# Akkermansia muciniphila Amuc_0544 Tetratricopeptide TPR_2 repeat protein [B2UP12]

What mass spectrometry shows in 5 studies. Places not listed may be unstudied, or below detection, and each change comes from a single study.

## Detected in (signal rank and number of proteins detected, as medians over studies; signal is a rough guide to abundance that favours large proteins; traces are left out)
cultured cells; rank 200 of 710 (3 studies, 15 to 240)
feces (Mus musculus with Bacteroides caecimuris with Akkermansia muciniphila); rank 720 of 3900 (1 study)

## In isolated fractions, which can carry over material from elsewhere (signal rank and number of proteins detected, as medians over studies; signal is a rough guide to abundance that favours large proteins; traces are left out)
cultured cells, extracellular vesicles; rank 64 of 1200 (1 study)
cultured cells, EV-free supernatant; rank 140 of 1000 (1 study)

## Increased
added Akkermansia muciniphila vs Bacteroides caecimuris alone, in control mice — feces of gnotobiotic mice colonized with Bacteroides caecimuris — quantified only in wild type, +Akkermansia (n=6)